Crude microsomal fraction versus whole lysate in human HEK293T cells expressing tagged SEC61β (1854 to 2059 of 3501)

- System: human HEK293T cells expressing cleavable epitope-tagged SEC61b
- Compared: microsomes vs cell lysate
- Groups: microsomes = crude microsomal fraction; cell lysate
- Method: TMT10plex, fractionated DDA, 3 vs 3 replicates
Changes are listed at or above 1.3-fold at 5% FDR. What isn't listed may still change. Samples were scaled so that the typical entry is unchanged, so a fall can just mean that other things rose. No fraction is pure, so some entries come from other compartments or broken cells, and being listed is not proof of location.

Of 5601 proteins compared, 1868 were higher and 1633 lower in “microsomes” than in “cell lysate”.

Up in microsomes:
gene_name	protein_name	fold_change
ACSL3	Fatty acid CoA ligase Acsl3	2×
TMEM109	Voltage-gated monoatomic cation channel TMEM109	2×
TMOD3	Tropomodulin-3	2×
PTDSS2	Phosphatidylserine synthase 2	2×
CEP72	Centrosomal protein of 72 kDa	2×
CLSTN3	Calsyntenin-3	2×
TMTC2	Protein O-mannosyl-transferase TMTC2	2×
GLCE	D-glucuronyl C5-epimerase	2×
SSX2IP	Afadin- and alpha-actinin-binding protein	2×
CCDC8	Coiled-coil domain-containing protein 8	2×
FAM20B	Glycosaminoglycan xylosylkinase	2×
NEO1	Neogenin	2×
UBE4A	Ubiquitin conjugation factor E4 A	2×
EMD	Emerin	2×
ABHD3	Phospholipase ABHD3	2×
FUT8	Alpha-(1,6)-fucosyltransferase	2×
RPS12	Small ribosomal subunit protein eS12	2×
ITGB5	Integrin beta-5	2×
LAMB2	Laminin subunit beta-2	2×
WLS	Protein wntless homolog	2×
ILVBL	2-hydroxyacyl-CoA lyase 2	2×
NOL10	Nucleolar protein 10	2×
POMGNT2	Protein O-linked-mannose beta-1,4-N-acetylglucosaminyltransferase 2	2×
DNAJC3	DnaJ homolog subfamily C member 3	2×
RAB5A	Ras-related protein Rab-5A	2×
HS6ST2	Heparan-sulfate 6-O-sulfotransferase 2	2×
CCDC134	Coiled-coil domain-containing protein 134	2×
DHDDS	Dehydrodolichyl diphosphate synthase complex subunit DHDDS	2×
TMED7	Transmembrane emp24 domain-containing protein 7	2×
KLHL12	Kelch-like protein 12	2×
EXT2	Exostosin-2	2×
RAB5C	Ras-related protein Rab-5C	2×
SPARC	SPARC	2×
ATP13A1	Endoplasmic reticulum transmembrane helix translocase	2×
SPCS3	Signal peptidase complex subunit 3	2×
GORASP1	Golgi reassembly-stacking protein 1	2×
B3GALT6	Beta-1,3-galactosyltransferase 6	2×
MYO1E	Unconventional myosin-Ie	2×
LRP6	Low-density lipoprotein receptor-related protein 6	2×
LAMP1	Lysosome-associated membrane glycoprotein 1	2×
FRAS1	Extracellular matrix organizing protein FRAS1	2×
PEX16	Peroxisomal membrane protein PEX16	2×
COL6A2	Collagen alpha-2(VI) chain	2×
COL6A1	Collagen alpha-1(VI) chain	2×
ZNF658	Zinc finger protein 658	2×
BAIAP2	BAR/IMD domain-containing adapter protein 2	2×
PLD1	Phospholipase D1	2×
JPH1	Junctophilin-1	2×
ETAA1	Ewing's tumor-associated antigen 1	2×
ODR4	Protein odr-4 homolog	2×
CYP4F22	Ultra-long-chain fatty acid omega-hydroxylase	2×
STX3	Syntaxin-3	1.9×
SMARCE1	SWI/SNF-related matrix-associated actin-dependent regulator of chromatin subfamily E member 1	1.9×
LONP2	Lon protease homolog 2, peroxisomal	1.9×
DDX3X	ATP-dependent RNA helicase DDX3X	1.9×
TMEM43	Transmembrane protein 43	1.9×
ZNF354B	Zinc finger protein 354B	1.9×
YTHDC1	YTH domain-containing protein 1	1.9×
RPS27	Small ribosomal subunit protein eS27	1.9×
SPATS2L	SPATS2-like protein	1.9×
RAB5B	Ras-related protein Rab-5B	1.9×
PSMD2	26S proteasome non-ATPase regulatory subunit 2	1.9×
TMX4	Thioredoxin-related transmembrane protein 4	1.9×
HSD17B11	Estradiol 17-beta-dehydrogenase 11	1.9×
FAM120C	Constitutive coactivator of PPAR-gamma-like protein 2	1.9×
MEN1	Menin	1.9×
HNRNPA1	Heterogeneous nuclear ribonucleoprotein A1	1.9×
WWP2	NEDD4-like E3 ubiquitin-protein ligase WWP2	1.9×
PRR11	Proline-rich protein 11	1.9×
CMTM4	CKLF-like MARVEL transmembrane domain-containing protein 4	1.9×
B3GAT3	Galactosylgalactosylxylosylprotein 3-beta-glucuronosyltransferase 3	1.9×
PHKB	Phosphorylase b kinase regulatory subunit beta	1.9×
LGMN	Legumain	1.9×
ARSB	Arylsulfatase B	1.9×
HLA-DRB1	HLA class II histocompatibility antigen, DRB1 beta chain	1.9×
PRPF19	Pre-mRNA-processing factor 19	1.9×
CDR2	Cerebellar degeneration-related protein 2	1.9×
ARL13B	ADP-ribosylation factor-like protein 13B	1.9×
COLGALT2	Procollagen galactosyltransferase 2	1.9×
CACHD1	VWFA and cache domain-containing protein 1	1.9×
FAF2	FAS-associated factor 2	1.9×
PUM2	Pumilio homolog 2	1.9×
HNRNPR	Heterogeneous nuclear ribonucleoprotein R	1.9×
LRIG3	Leucine-rich repeats and immunoglobulin-like domains protein 3	1.9×
SNRNP200	U5 small nuclear ribonucleoprotein 200 kDa helicase	1.9×
PON2	Serum paraoxonase/arylesterase 2	1.9×
CHSY1	Chondroitin sulfate synthase 1	1.9×
PIGG	GPI ethanolamine phosphate transferase 2, catalytic subunit	1.9×
NCBP1	Nuclear cap-binding protein subunit 1	1.9×
ELMOD2	ELMO domain-containing protein 2	1.9×
ZFR	Zinc finger RNA-binding protein	1.9×
CEP295	Centrosomal protein of 295 kDa	1.9×
RFT1	Man(5)GlcNAc(2)-PP-dolichol translocation protein RFT1	1.9×
LIMA1	LIM domain and actin-binding protein 1	1.9×
FKBP2	Peptidyl-prolyl cis-trans isomerase FKBP2	1.9×
AGPAT2	1-acyl-sn-glycerol-3-phosphate acyltransferase beta	1.9×
FOXRED2	FAD-dependent oxidoreductase domain-containing protein 2	1.9×
STT3B	Dolichyl-diphosphooligosaccharide--protein glycosyltransferase subunit STT3B	1.9×
PLOD3	Multifunctional procollagen lysine hydroxylase and glycosyltransferase LH3	1.9×
TXNL4A	Thioredoxin-like protein 4A	1.9×
SF3B3	Splicing factor 3B subunit 3	1.9×
TMEM131L	Transmembrane protein 131-like	1.9×
RAP1A	Ras-related protein Rap-1A	1.9×

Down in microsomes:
gene_name	protein_name	fold_change
TLE1	Transducin-like enhancer protein 1	1.6×
CCDC117	Coiled-coil domain-containing protein 117	1.6×
PANK3	Pantothenate kinase 3	1.6×
KCTD12	BTB/POZ domain-containing protein KCTD12	1.6×
DNMT1	DNA (cytosine-5)-methyltransferase 1	1.6×
POLA1	DNA polymerase alpha catalytic subunit	1.6×
SUGT1	Protein SGT1 homolog	1.6×
BABAM2	BRISC and BRCA1-A complex member 2	1.6×
SERPINB6	Serpin B6	1.6×
SOX12	Transcription factor SOX-12	1.6×
BROX	BRO1 domain-containing protein BROX	1.6×
CCNDBP1	Cyclin-D1-binding protein 1	1.6×
MAP4	Microtubule-associated protein 4	1.6×
ZYX	Zyxin	1.6×
XPO6	Exportin-6	1.6×
ITPA	Inosine triphosphate pyrophosphatase	1.6×
RRM2	Ribonucleoside-diphosphate reductase subunit M2	1.6×
DPCD	Protein DPCD	1.6×
ATP5MF	ATP synthase F(0) complex subunit f, mitochondrial	1.6×
ARID4B	AT-rich interactive domain-containing protein 4B	1.6×
XPNPEP1	Xaa-Pro aminopeptidase 1	1.6×
CHD1L	Chromodomain-helicase-DNA-binding protein 1-like	1.6×
NDUFB8	NADH dehydrogenase [ubiquinone] 1 beta subcomplex subunit 8, mitochondrial	1.6×
GAPVD1	GTPase-activating protein and VPS9 domain-containing protein 1	1.6×
WNK1	Serine/threonine-protein kinase WNK1	1.6×
BRAT1	Integrator complex assembly factor BRAT1	1.6×
NAA15	N-alpha-acetyltransferase 15, NatA auxiliary subunit	1.6×
ERCC6L	DNA excision repair protein ERCC-6-like	1.6×
CERT1	Ceramide transfer protein	1.6×
MRI1	Methylthioribose-1-phosphate isomerase	1.6×
C3orf38	Uncharacterized protein C3orf38	1.6×
PLS1	Plastin-1	1.6×
ZC3H13	Zinc finger CCCH domain-containing protein 13	1.6×
SCYL1	N-terminal kinase-like protein	1.6×
ECH1	Delta(3,5)-Delta(2,4)-dienoyl-CoA isomerase, mitochondrial	1.6×
CECR2	Chromatin remodeling regulator CECR2	1.6×
CDC37	Hsp90 co-chaperone Cdc37	1.6×
EML1	Echinoderm microtubule-associated protein-like 1	1.6×
SESN2	Sestrin-2	1.6×
TCP11L1	T-complex protein 11-like protein 1	1.6×
CLASP1	CLIP-associating protein 1	1.6×
NUDT5	ADP-sugar pyrophosphatase	1.6×
BUB1B	Mitotic checkpoint serine/threonine-protein kinase BUB1 beta	1.6×
TLK2	Serine/threonine-protein kinase tousled-like 2	1.6×
FN3KRP	Ketosamine-3-kinase	1.6×
MNAT1	CDK-activating kinase assembly factor MAT1	1.6×
TRIP6	Thyroid receptor-interacting protein 6	1.6×
UGDH	UDP-glucose 6-dehydrogenase	1.6×
PLCG2	1-phosphatidylinositol 4,5-bisphosphate phosphodiesterase gamma-2	1.6×
STAM	Signal transducing adapter molecule 1	1.6×
NPHP3	Nephrocystin-3	1.6×
LRRFIP1	Leucine-rich repeat flightless-interacting protein 1	1.6×
OTUD5	OTU domain-containing protein 5	1.6×
TBCC	Tubulin-specific chaperone C	1.6×
CLASP2	CLIP-associating protein 2	1.6×
SLAIN2	SLAIN motif-containing protein 2	1.6×
NAA11	N-alpha-acetyltransferase 11	1.6×
CTNNBL1	Beta-catenin-like protein 1	1.6×
YKT6	Synaptobrevin homolog YKT6	1.6×
USP48	Ubiquitin carboxyl-terminal hydrolase 48	1.6×
EIF2D	Eukaryotic translation initiation factor 2D	1.6×
UAP1	UDP-N-acetylhexosamine pyrophosphorylase	1.6×
WARS1	Tryptophan--tRNA ligase, cytoplasmic	1.6×
ADO	2-aminoethanethiol dioxygenase	1.6×
MAPKAPK5	MAP kinase-activated protein kinase 5	1.6×
ARNT	Aryl hydrocarbon receptor nuclear translocator	1.6×
NME4	Nucleoside diphosphate kinase, mitochondrial	1.6×
RASSF8	Ras association domain-containing protein 8	1.6×
MAX	Protein max	1.6×
VPS33B	Vacuolar protein sorting-associated protein 33B	1.6×
UBE2K	Ubiquitin-conjugating enzyme E2 K	1.6×
PKM	Pyruvate kinase PKM	1.6×
USP5	Ubiquitin carboxyl-terminal hydrolase 5	1.6×
TRAF2	TNF receptor-associated factor 2	1.6×
THOP1	Thimet oligopeptidase	1.6×
SMC3	Structural maintenance of chromosomes protein 3	1.6×
ERC1	ELKS/Rab6-interacting/CAST family member 1	1.6×
STAG2	Cohesin subunit SA-2	1.6×
TRUB2	Pseudouridylate synthase TRUB2, mitochondrial	1.6×
RNF20	E3 ubiquitin-protein ligase BRE1A	1.6×
SIX5	Homeobox protein SIX5	1.6×
CAMSAP1	Calmodulin-regulated spectrin-associated protein 1	1.6×
CRAT	Carnitine O-acetyltransferase	1.6×
SMAD5	Mothers against decapentaplegic homolog 5	1.6×
PCYT1A	Choline-phosphate cytidylyltransferase A	1.6×
GDI1	Rab GDP dissociation inhibitor alpha	1.6×
CTU2	Cytoplasmic tRNA 2-thiolation protein 2	1.6×
TMSB10	Thymosin beta-10	1.6×
ORC4	Origin recognition complex subunit 4	1.6×
LAP3	Cytosol aminopeptidase	1.6×
TALDO1	Transaldolase	1.6×
FARSB	Phenylalanine--tRNA ligase beta subunit	1.6×
SP1	Transcription factor Sp1	1.6×
NMRAL1	NmrA-like family domain-containing protein 1	1.6×
TPX2	Targeting protein for Xklp2	1.6×
U2AF1	Splicing factor U2AF 35 kDa subunit	1.6×
KIF2A	Kinesin-like protein KIF2A	1.6×
CTPS2	CTP synthase 2	1.6×
STARD7	StAR-related lipid transfer protein 7, mitochondrial	1.6×
SH2D4A	SH2 domain-containing protein 4A	1.6×
PLS3	Plastin-3	1.6×
CARS1	Cysteine--tRNA ligase, cytoplasmic	1.6×
MRPL2	Large ribosomal subunit protein uL2m	1.6×